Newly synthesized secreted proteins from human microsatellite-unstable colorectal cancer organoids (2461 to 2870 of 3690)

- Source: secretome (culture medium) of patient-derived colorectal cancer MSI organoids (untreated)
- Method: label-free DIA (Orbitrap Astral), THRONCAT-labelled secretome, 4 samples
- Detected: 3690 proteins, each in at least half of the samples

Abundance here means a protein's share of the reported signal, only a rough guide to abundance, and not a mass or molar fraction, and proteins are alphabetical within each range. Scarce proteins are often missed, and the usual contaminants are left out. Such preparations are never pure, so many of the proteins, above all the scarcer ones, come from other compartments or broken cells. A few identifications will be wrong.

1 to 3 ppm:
gene name	accession	description
ABCA12	Q86UK0	Glucosylceramide transporter ABCA12
ABCE1	P61221	ATP-binding cassette sub-family E member 1
ADAMTSL5	Q6ZMM2	ADAMTS-like protein 5
ADD1	P35611	Alpha-adducin
ADGRA3	Q8IWK6	Adhesion G protein-coupled receptor A3
ADNP	Q9H2P0	Activity-dependent neuroprotector homeobox protein
ADPGK	Q9BRR6	ADP-dependent glucokinase
AHNAK2	Q8IVF2	Protein AHNAK2
ALDH3A1	P30838	Aldehyde dehydrogenase, dimeric NADP-preferring
ALDH6A1	Q02252	Methylmalonate-semialdehyde/malonate-semialdehyde dehydrogenase [acylating], mitochondrial
ANKRD22	Q5VYY1	Ankyrin repeat domain-containing protein 22
ANKS1B	Q7Z6G8	Ankyrin repeat and sterile alpha motif domain-containing protein 1B
ANXA9	O76027	Annexin A9
AP1M2	Q9Y6Q5	AP-1 complex subunit mu-2
AP2A2	O94973	AP-2 complex subunit alpha-2
AP3D1	O14617	AP-3 complex subunit delta-1
ARF5	P84085	ADP-ribosylation factor 5
ARHGAP12	Q8IWW6	Rho GTPase-activating protein 12
ARHGAP29	Q52LW3	Rho GTPase-activating protein 29
ARL2BP	Q9Y2Y0	ADP-ribosylation factor-like protein 2-binding protein
ATL3	Q6DD88	Atlastin-3
ATP6V0D1	P61421	V-type proton ATPase subunit d 1
ATP6V1C1	P21283	V-type proton ATPase subunit C 1
ATP6V1C2	Q8NEY4	V-type proton ATPase subunit C 2
ATP6V1E1	P36543	V-type proton ATPase subunit E 1
AVL9	Q8NBF6	Late secretory pathway protein AVL9 homolog
B3GNT5	Q9BYG0	Lactosylceramide 1,3-N-acetyl-beta-D-glucosaminyltransferase
B4GALT7	Q9UBV7	Beta-1,4-galactosyltransferase 7
BCAR1	P56945	Breast cancer anti-estrogen resistance protein 1
BDH2	Q9BUT1	Dehydrogenase/reductase SDR family member 6
BRD2	P25440	Bromodomain-containing protein 2
C11orf98	E9PRG8	Uncharacterized protein C11orf98
C5orf22	Q49AR2	UPF0489 protein C5orf22
CAD	P27708	Multifunctional protein CAD
CAMSAP3	Q9P1Y5	Calmodulin-regulated spectrin-associated protein 3
CARMIL1	Q5VZK9	F-actin-uncapping protein LRRC16A
CBFB	Q13951	Core-binding factor subunit beta
CCDC134	Q9H6E4	Coiled-coil domain-containing protein 134
CCDC43	Q96MW1	Coiled-coil domain-containing protein 43
CDK2	P24941	Cyclin-dependent kinase 2
CDK7	P50613	Cyclin-dependent kinase 7
CEACAM7	Q14002	Cell adhesion molecule CEACAM7
CES3	Q6UWW8	Carboxylesterase 3
CGGBP1	Q9UFW8	CGG triplet repeat-binding protein 1
CHAMP1	Q96JM3	Chromosome alignment-maintaining phosphoprotein 1
CHST15	Q7LFX5	Carbohydrate sulfotransferase 15
CHTOP	Q9Y3Y2	Chromatin target of PRMT1 protein
CHURC1	Q8WUH1	Protein Churchill
CLUH	O75153	Clustered mitochondria protein homolog
COPG2	Q9UBF2	Coatomer subunit gamma-2
COPRS	Q9NQ92	Coordinator of PRMT5 and differentiation stimulator
CPPED1	Q9BRF8	Serine/threonine-protein phosphatase CPPED1
CPSF7	Q8N684	Cleavage and polyadenylation specificity factor subunit 7
CRTAP	O75718	Cartilage-associated protein
CTBP1	Q13363	C-terminal-binding protein 1
CTNNBL1	Q8WYA6	Beta-catenin-like protein 1
CTPS1	P17812	CTP synthase 1
CWC15	Q9P013	Spliceosome-associated protein CWC15 homolog
DCTD	P32321	Deoxycytidylate deaminase
DHRS1	Q96LJ7	Dehydrogenase/reductase SDR family member 1
DIPK2A	Q8NDZ4	Divergent protein kinase domain 2A
DLAT	P10515	Dihydrolipoyllysine-residue acetyltransferase component of pyruvate dehydrogenase complex, mitochondrial
DNM2	P50570	Dynamin-2
DYNC1LI1	Q9Y6G9	Cytoplasmic dynein 1 light intermediate chain 1
DYNLT1	P63172	Dynein light chain Tctex-type 1
ECHDC1	Q9NTX5	Ethylmalonyl-CoA decarboxylase
EDA	Q92838	Ectodysplasin-A
EDC4	Q6P2E9	Enhancer of mRNA-decapping protein 4
EFEMP2	O95967	EGF-containing fibulin-like extracellular matrix protein 2
EIF4E2	O60573	Eukaryotic translation initiation factor 4E type 2
EPHX2	P34913	Bifunctional epoxide hydrolase 2
EPN2	O95208	Epsin-2
EPX	P11678	Eosinophil peroxidase
ERLIN1	O75477	Erlin-1
EXOSC8	Q96B26	Exosome complex component RRP43
FAM25A/FAM25C/FAM25G	B3EWG3	Protein FAM25A
FAM3D	Q96BQ1	Protein FAM3D
FAM50A	Q14320	Protein FAM50A
FBXO22	Q8NEZ5	F-box only protein 22
FGFBP3	Q8TAT2	Fibroblast growth factor-binding protein 3
FIP1L1	Q6UN15	Pre-mRNA 3'-end-processing factor FIP1
FNBP1L	Q5T0N5	Formin-binding protein 1-like
FRZB	Q92765	Secreted frizzled-related protein 3
FTSJ3	Q8IY81	pre-rRNA 2'-O-ribose RNA methyltransferase FTSJ3
FUT6	P51993	4-galactosyl-N-acetylglucosaminide 3-alpha-L-fucosyltransferase FUT6
GAK	O14976	Cyclin-G-associated kinase
GALK1	P51570	Galactokinase
GAR1	Q9NY12	H/ACA ribonucleoprotein complex subunit 1
GGA1	Q9UJY5	ADP-ribosylation factor-binding protein GGA1
GIGYF2	Q6Y7W6	GRB10-interacting GYF protein 2
GINS3	Q9BRX5	DNA replication complex GINS protein PSF3
GIT1	Q9Y2X7	ARF GTPase-activating protein GIT1
GLYR1	Q49A26	Cytokine-like nuclear factor N-PAC
GMNN	O75496	Geminin
GORASP2	Q9H8Y8	Golgi reassembly-stacking protein 2
GOSR2	O14653	Golgi SNAP receptor complex member 2
GPALPP1	Q8IXQ4	GPALPP motifs-containing protein 1
GSK3B	P49841	Glycogen synthase kinase-3 beta
GTF2F1	P35269	General transcription factor IIF subunit 1
H6PD	O95479	GDH/6PGL endoplasmic bifunctional protein
HACD3	Q9P035	Very-long-chain (3R)-3-hydroxyacyl-CoA dehydratase 3
HACL1	Q9UJ83	2-hydroxyacyl-CoA lyase 1
HDAC2	Q92769	Histone deacetylase 2
HPSE	Q9Y251	Heparanase
HTATIP2	Q9BUP3	Protein HTATIP2
IFNAR1	P17181	Interferon alpha/beta receptor 1
IK	Q13123	Protein Red
ILKAP	Q9H0C8	Integrin-linked kinase-associated serine/threonine phosphatase 2C
ITPA	Q9BY32	Inosine triphosphate pyrophosphatase
ITPR3	Q14573	Inositol 1,4,5-trisphosphate-gated calcium channel ITPR3
JMJD7	P0C870	Bifunctional peptidase and (3S)-lysyl hydroxylase JMJD7
KCTD10	Q9H3F6	BTB/POZ domain-containing adapter for CUL3-mediated RhoA degradation protein 3
KCTD12	Q96CX2	BTB/POZ domain-containing protein KCTD12
KDM3B	Q7LBC6	Lysine-specific demethylase 3B
KIF21A	Q7Z4S6	Kinesin-like protein KIF21A
KLK9	Q9UKQ9	Kallikrein-9
LAMA2	P24043	Laminin subunit alpha-2
LARP4B	Q92615	La-related protein 4B
LCMT1	Q9UIC8	Leucine carboxyl methyltransferase 1
LEFTY1/LEFTY2	O75610	Left-right determination factor 1
LRP1	Q07954	Prolow-density lipoprotein receptor-related protein 1
LRRC20	Q8TCA0	Leucine-rich repeat-containing protein 20
LRSAM1	Q6UWE0	E3 ubiquitin-protein ligase LRSAM1
LZTFL1	Q9NQ48	Leucine zipper transcription factor-like protein 1
MACF1	Q9UPN3	Microtubule-actin cross-linking factor 1, isoforms 1/2/3/4/5
MAGI1	Q96QZ7	Membrane-associated guanylate kinase, WW and PDZ domain-containing protein 1
MAGT1	Q9H0U3	Dolichyl-diphosphooligosaccharide--protein glycosyltransferase subunit MAGT1
MAN2A2	P49641	Alpha-mannosidase 2x
MANEAL	Q5VSG8	Glycoprotein endo-alpha-1,2-mannosidase-like protein
MAP2K1	Q02750	Dual specificity mitogen-activated protein kinase kinase 1
MCMBP	Q9BTE3	Mini-chromosome maintenance complex-binding protein
MCRIP1	C9JLW8	Mapk-regulated corepressor-interacting protein 1
MLF2	Q15773	Myeloid leukemia factor 2
MPZL3	Q6UWV2	Myelin protein zero-like protein 3
MTHFD2	P13995	Bifunctional methylenetetrahydrofolate dehydrogenase/cyclohydrolase, mitochondrial
MUC13	Q9H3R2	Mucin-13
MVB12B	Q9H7P6	Multivesicular body subunit 12B
MYCBP	Q99417	c-Myc-binding protein
MYO18A	Q92614	Unconventional myosin-XVIIIa
NAA15	Q9BXJ9	N-alpha-acetyltransferase 15, NatA auxiliary subunit
NAT10	Q9H0A0	RNA cytidine acetyltransferase
NAXD	Q8IW45	ATP-dependent (S)-NAD(P)H-hydrate dehydratase
NDST1	P52848	Bifunctional heparan sulfate N-deacetylase/N-sulfotransferase 1
NDUFB10	O96000	NADH dehydrogenase [ubiquinone] 1 beta subcomplex subunit 10
NECAP2	Q9NVZ3	Adaptin ear-binding coat-associated protein 2
NEK9	Q8TD19	Serine/threonine-protein kinase Nek9
NFYC	Q13952	Nuclear transcription factor Y subunit gamma
NIF3L1	Q9GZT8	NIF3-like protein 1
NISCH	Q9Y2I1	Nischarin
NLRP10	Q86W26	NACHT, LRR and PYD domains-containing protein 10
NOL11	Q9H8H0	Nucleolar protein 11
NOP56	O00567	Nucleolar protein 56
NRCAM	Q92823	Neuronal cell adhesion molecule
NRXN3	Q9HDB5	Neurexin-3-beta
NT5C2	P49902	Cytosolic purine 5'-nucleotidase
NUP210	Q8TEM1	Nuclear pore membrane glycoprotein 210
OAT	P04181	Ornithine aminotransferase, mitochondrial
OGDH	Q02218	2-oxoglutarate dehydrogenase complex component E1
P4HA1	P13674	Prolyl 4-hydroxylase subunit alpha-1
PADI1	Q9ULC6	Protein-arginine deiminase type-1
PAPSS1	O43252	Bifunctional 3'-phosphoadenosine 5'-phosphosulfate synthase 1
PARN	O95453	Poly(A)-specific ribonuclease PARN
PBK	Q96KB5	Lymphokine-activated killer T-cell-originated protein kinase
PCDHB14	Q9Y5E9	Protocadherin beta-14
PDE12	Q6L8Q7	2',5'-phosphodiesterase 12
PDXDC1	Q6P996	Pyridoxal-dependent decarboxylase domain-containing protein 1
PDXP	Q96GD0	Chronophin
PGAM5	Q96HS1	Serine/threonine-protein phosphatase PGAM5, mitochondrial
PLA2G7	Q13093	Platelet-activating factor acetylhydrolase
PLEKHA5	Q9HAU0	Pleckstrin homology domain-containing family A member 5
PLXND1	Q9Y4D7	Plexin-D1
PNN	Q9H307	Pinin
PPP1R10	Q96QC0	Serine/threonine-protein phosphatase 1 regulatory subunit 10
PPP2CA	P67775	Serine/threonine-protein phosphatase 2A catalytic subunit alpha isoform
PRB3	Q04118	Basic salivary proline-rich protein 3
PRKAR2A	P13861	cAMP-dependent protein kinase type II-alpha regulatory subunit
PRP4K	Q13523	Serine/threonine-protein kinase PRP4 homolog
PRRC2A	P48634	Protein PRRC2A
PRXL2A	Q9BRX8	Peroxiredoxin-like 2A
PSIP1	O75475	PC4 and SFRS1-interacting protein
PYCR3	Q53H96	Pyrroline-5-carboxylate reductase 3
RAB4A	P20338	Ras-related protein Rab-4A
RAB5B	P61020	Ras-related protein Rab-5B
RAP1GDS1	P52306	Rap1 GTPase-GDP dissociation stimulator 1
RCN3	Q96D15	Reticulocalbin-3
RHOB	P62745	Rho-related GTP-binding protein RhoB
RNF114	Q9Y508	E3 ubiquitin-protein ligase RNF114
RPL28	P46779	Large ribosomal subunit protein eL28
RPL9	P32969	Large ribosomal subunit protein uL6
RPS17	P08708	Small ribosomal subunit protein eS17
RRP1B	Q14684	Ribosomal RNA processing protein 1 homolog B
RTBDN	Q9BSG5	Retbindin
RUFY1	Q96T51	RUN and FYVE domain-containing protein 1
SAE1	Q9UBE0	SUMO-activating enzyme subunit 1
SAFB2	Q14151	Scaffold attachment factor B2
SAP30BP	Q9UHR5	SAP30-binding protein
SARG	Q9BW04	Specifically androgen-regulated gene protein
SART3	Q15020	Spliceosome associated factor 3, U4/U6 recycling protein
SCAF11	Q99590	Protein SCAF11
SCRN1	Q12765	Secernin-1
SELENOH	Q8IZQ5	Selenoprotein H
SEMA6A	Q9H2E6	Semaphorin-6A
SEPHS2	Q99611	Selenide, water dikinase 2
SEPTIN11	Q9NVA2	Septin-11
SPCS3	P61009	Signal peptidase complex subunit 3
SPECC1L	Q69YQ0	Cytospin-A
SPRYD7	Q5W111	SPRY domain-containing protein 7
SRPK1	Q96SB4	SRSF protein kinase 1
SRRT	Q9BXP5	Serrate RNA effector molecule homolog
SRSF10/SRSF12	O75494	Serine/arginine-rich splicing factor 10
SRSF11	Q05519	Serine/arginine-rich splicing factor 11
SRXN1	Q9BYN0	Sulfiredoxin-1
STIM1	Q13586	Stromal interaction molecule 1
STRN3	Q13033	Striatin-3
STXBP2	Q15833	Syntaxin-binding protein 2
SULT1A1/SULT1A2	P50225	Sulfotransferase 1A1
SUN1	O94901	SUN domain-containing protein 1
SUPT6H	Q7KZ85	Transcription elongation factor SPT6
SYAP1	Q96A49	Synapse-associated protein 1
TBC1D15	Q8TC07	TBC1 domain family member 15
TBCD	Q9BTW9	Tubulin-specific chaperone D
TIA1	P31483	Cytotoxic granule associated RNA binding protein TIA1
TJP2	Q9UDY2	Tight junction protein 2
TMEM30A	Q9NV96	Cell cycle control protein 50A
TMEM33	P57088	Transmembrane protein 33
TMEM45B	Q96B21	Transmembrane protein 45B
TMX1	Q9H3N1	Thioredoxin-related transmembrane protein 1
TNFRSF14	Q92956	Tumor necrosis factor receptor superfamily member 14
TNFSF10	P50591	Tumor necrosis factor ligand superfamily member 10
TP53BP1	Q12888	TP53-binding protein 1
TP53I3	Q53FA7	Quinone oxidoreductase PIG3
TPP2	P29144	Tripeptidyl-peptidase 2
TRAFD1	O14545	TRAF-type zinc finger domain-containing protein 1
TSTD1	Q8NFU3	Thiosulfate:glutathione sulfurtransferase
TTC1	Q99614	Tetratricopeptide repeat protein 1
TUFT1	Q9NNX1	Tuftelin
TXLNA	P40222	Alpha-taxilin
UBE2B	P63146	Ubiquitin-conjugating enzyme E2 B
UBE2E3/UBE2E1/UBE2E2	Q969T4	Ubiquitin-conjugating enzyme E2 E3
UBE2J1	Q9Y385	Ubiquitin-conjugating enzyme E2 J1
UBE2O	Q9C0C9	(E3-independent) E2 ubiquitin-conjugating enzyme
UBE2R2	Q712K3	Ubiquitin-conjugating enzyme E2 R2
UBLCP1	Q8WVY7	Ubiquitin-like domain-containing CTD phosphatase 1
UBR4	Q5T4S7	E3 ubiquitin-protein ligase UBR4
UNC45A	Q9H3U1	Protein unc-45 homolog A
USP8	P40818	Ubiquitin carboxyl-terminal hydrolase 8
VAPB	O95292	Vesicle-associated membrane protein-associated protein B/C
VARS1	P26640	Valine--tRNA ligase
VPS26B	Q4G0F5	Vacuolar protein sorting-associated protein 26B
VRK1	Q99986	Serine/threonine-protein kinase VRK1
WAC	Q9BTA9	WW domain-containing adapter protein with coiled-coil
WFS1	O76024	Wolframin
WTAP	Q15007	Pre-mRNA-splicing regulator WTAP
XDH	P47989	Xanthine dehydrogenase/oxidase
XPO5	Q9HAV4	Exportin-5
ZFPL1	O95159	Zinc finger protein-like 1
ZNF24	P17028	Zinc finger protein 24
ZNF428	Q96B54	Zinc finger protein 428
ZNF706	Q9Y5V0	Zinc finger protein 706

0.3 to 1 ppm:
gene name	accession	description
ABR	Q12979	Active breakpoint cluster region-related protein
AGO1	Q9UL18	Protein argonaute-1
AGO2	Q9UKV8	Protein argonaute-2
AIDA	Q96BJ3	Axin interactor, dorsalization-associated protein
ANK3	Q12955	Ankyrin-3
ARHGAP17	Q68EM7	Rho GTPase-activating protein 17
ARHGEF2	Q92974	Rho guanine nucleotide exchange factor 2
ARPP19	P56211	cAMP-regulated phosphoprotein 19
ASPSCR1	Q9BZE9	Tether containing UBX domain for GLUT4
ATXN2	Q99700	Ataxin-2
BAIAP2	Q9UQB8	BAR/IMD domain-containing adapter protein 2
BASP1	P80723	Brain acid soluble protein 1
BID	P55957	BH3-interacting domain death agonist
BTN3A2/BTN3A3	P78410	Butyrophilin subfamily 3 member A2
C4A	P0C0L4	Complement C4-A
CALCOCO2	Q13137	Calcium-binding and coiled-coil domain-containing protein 2
CALD1	Q05682	Caldesmon
CALML4	Q96GE6	Calmodulin-like protein 4
CD99L2	Q8TCZ2	CD99 antigen-like protein 2
CHMP2A	O43633	Charged multivesicular body protein 2a
COPS7A	Q9UBW8	COP9 signalosome complex subunit 7a
CPA2	P48052	Carboxypeptidase A2
CSF1R	P07333	Macrophage colony-stimulating factor 1 receptor
DCTN4	Q9UJW0	Dynactin subunit 4
DEK	P35659	Protein DEK
DHPS	P49366	Deoxyhypusine synthase
DHX8	Q14562	ATP-dependent RNA helicase DHX8
DNAJA3	Q96EY1	DnaJ homolog subfamily A member 3, mitochondrial
DNAJC1	Q96KC8	DnaJ homolog subfamily C member 1
DPCD	Q9BVM2	Protein DPCD
DSG3	P32926	Desmoglein-3
DVL2	O14641	Segment polarity protein dishevelled homolog DVL-2
DYNC1LI2	O43237	Cytoplasmic dynein 1 light intermediate chain 2
EIF2B1	Q14232	Translation initiation factor eIF2B subunit alpha
ELP1	O95163	Elongator complex protein 1
ELP2	Q6IA86	Elongator complex protein 2
EPB41	P11171	Protein 4.1
EPHA6	Q9UF33	Ephrin type-A receptor 6
FBL	P22087	rRNA 2'-O-methyltransferase fibrillarin
FBXO7	Q9Y3I1	F-box only protein 7
FIS1	Q9Y3D6	Mitochondrial fission 1 protein
FXR1	P51114	RNA-binding protein FXR1
GABPA	Q06546	GA-binding protein alpha chain
GASK1B	Q6UWH4	Golgi-associated kinase 1B
GINM1	Q9NU53	Glycoprotein integral membrane protein 1
GOLGA3	Q08378	Golgin subfamily A member 3
GSPT2	Q8IYD1	Eukaryotic peptide chain release factor GTP-binding subunit ERF3B
GUSB	P08236	Beta-glucuronidase
HGFAC	Q04756	Hepatocyte growth factor activator serine protease
HNRNPH2	P55795	Heterogeneous nuclear ribonucleoprotein H2
HOOK2	Q96ED9	Protein Hook homolog 2
HS3ST3A1/HS3ST3B1	Q9Y663	Heparan sulfate glucosamine 3-O-sulfotransferase 3A1
HSD17B8	Q92506	(3R)-3-hydroxyacyl-CoA dehydrogenase
IDH3G	P51553	Isocitrate dehydrogenase [NAD] subunit gamma, mitochondrial
IL17C	Q9P0M4	Interleukin-17C
INAFM2	P0DMQ5	Putative transmembrane protein INAFM2
ISYNA1	Q9NPH2	Inositol-3-phosphate synthase 1
ITGA2	P17301	Integrin alpha-2
KHDC4	Q7Z7F0	KH homology domain-containing protein 4
KLC1	Q07866	Kinesin light chain 1
LAD1	O00515	Ladinin-1
LAMA4	Q16363	Laminin subunit alpha-4
LIG1	P18858	DNA ligase 1
LRFN4	Q6PJG9	Leucine-rich repeat and fibronectin type-III domain-containing protein 4
LSM1	O15116	U6 snRNA-associated Sm-like protein LSm1
LYN	P07948	Tyrosine-protein kinase Lyn
MAGED2	Q9UNF1	Melanoma-associated antigen D2
MAP7	Q14244	Ensconsin
MAPRE2	Q15555	Microtubule-associated protein RP/EB family member 2
MARK2	Q7KZI7	Serine/threonine-protein kinase MARK2
MAVS	Q7Z434	Mitochondrial antiviral-signaling protein
METTL5	Q9NRN9	rRNA N(6)-adenosine-methyltransferase METTL5
MOB4	Q9Y3A3	MOB-like protein phocein
MORF4L2	Q15014	Mortality factor 4-like protein 2
MRTO4	Q9UKD2	mRNA turnover protein 4 homolog
MT2A/MT1G/MT1X	P02795	Metallothionein-2
MUC7	Q8TAX7	Mucin-7
NADK	O95544	NAD kinase
NEDD1	Q8NHV4	Protein NEDD1
NFKB1	P19838	Nuclear factor NF-kappa-B p105 subunit
NT5C3A	Q9H0P0	Cytosolic 5'-nucleotidase 3A
NUFIP2	Q7Z417	FMR1-interacting protein NUFIP2
OPLAH	O14841	5-oxoprolinase
OTUD6B	Q8N6M0	Deubiquitinase OTUD6B
OXR1	Q8N573	Oxidation resistance protein 1
PAAF1	Q9BRP4	Proteasomal ATPase-associated factor 1
PATJ	Q8NI35	InaD-like protein
PCCB	P05166	Propionyl-CoA carboxylase beta chain, mitochondrial
PCDHB8	Q9UN66	Protocadherin beta-8
PDCD2L	Q9BRP1	Programmed cell death protein 2-like
PDLIM2	Q96JY6	PDZ and LIM domain protein 2
PEF1	Q9UBV8	Peflin
PIN1	Q13526	Peptidyl-prolyl cis-trans isomerase NIMA-interacting 1
PLB1	Q6P1J6	Phospholipase B1, membrane-associated
PMPCB	O75439	Mitochondrial-processing peptidase subunit beta
PPM1B	O75688	Protein phosphatase 1B
PPP6C	O00743	Serine/threonine-protein phosphatase 6 catalytic subunit
PQBP1	O60828	Polyglutamine-binding protein 1
PTGS1	P23219	Prostaglandin G/H synthase 1
PTK2	Q05397	Focal adhesion kinase 1
RABGGTB	P53611	Geranylgeranyl transferase type-2 subunit beta
RBKS	Q9H477	Ribokinase
RBMXL1	Q96E39	RNA binding motif protein, X-linked-like-1
RBPJ	Q06330	Recombining binding protein suppressor of hairless
RCOR1	Q9UKL0	REST corepressor 1
RIF1	Q5UIP0	Telomere-associated protein RIF1
RNMT	O43148	mRNA cap guanine-N(7) methyltransferase
RNPS1	Q15287	RNA-binding protein with serine-rich domain 1
RP2	O75695	Protein XRP2
RPL18A	Q02543	Large ribosomal subunit protein eL20
RTCA	O00442	RNA 3'-terminal phosphate cyclase
SART1	O43290	U4/U6.U5 tri-snRNP-associated protein 1
SCG2	P13521	Secretogranin-2
SCGB2A1	O75556	Mammaglobin-B
SCRIB	Q14160	Protein scribble homolog
SCYL2	Q6P3W7	SCY1-like protein 2
SDF2L1	Q9HCN8	Stromal cell-derived factor 2-like protein 1
SEC24D	O94855	Protein transport protein Sec24D
SEMA3G	Q9NS98	Semaphorin-3G
SEMA4F	O95754	Semaphorin-4F
SHPK	Q9UHJ6	Sedoheptulokinase
SIRPA/SIRPB1	P78324	Tyrosine-protein phosphatase non-receptor type substrate 1
SLC30A7	Q8NEW0	Zinc transporter 7
SMTN	P53814	Smoothelin
SNAP29	O95721	Synaptosomal-associated protein 29
SNRPE	P62304	Small nuclear ribonucleoprotein E
SON	P18583	Protein SON
SPCS2	Q15005	Signal peptidase complex subunit 2
SS18	Q15532	Protein SSXT
STEEP1	Q9H5V9	STING ER exit protein
STYXL2	Q5VZP5	Serine/threonine/tyrosine-interacting-like protein 2
SUPT4H1	P63272	Transcription elongation factor SPT4
SYMPK	Q92797	Symplekin
TAF15	Q92804	TATA-binding protein-associated factor 2N
TLE3	Q04726	Transducin-like enhancer protein 3
TMC5	Q6UXY8	Transmembrane channel-like protein 5
TMEM126A	Q9H061	Transmembrane protein 126A
TOMM70	O94826	Mitochondrial import receptor subunit TOM70
TOR1AIP2	Q8NFQ8	Torsin-1A-interacting protein 2
TRIM56	Q9BRZ2	E3 ubiquitin-protein ligase TRIM56
UBA6	A0AVT1	Ubiquitin-like modifier-activating enzyme 6
UBAP2	Q5T6F2	Ubiquitin-associated protein 2
UBL3	O95164	Ubiquitin-like protein 3
UBXN7	O94888	UBX domain-containing protein 7
URI1	O94763	Unconventional prefoldin RPB5 interactor 1
USP39	Q53GS9	Ubiquitin carboxyl-terminal hydrolase 39
VPS28	Q9UK41	Vacuolar protein sorting-associated protein 28 homolog
WASHC4	Q2M389	WASH complex subunit 4
WDHD1	O75717	WD repeat and HMG-box DNA-binding protein 1
WDR91	A4D1P6	WD repeat-containing protein 91
XIAP	P98170	E3 ubiquitin-protein ligase XIAP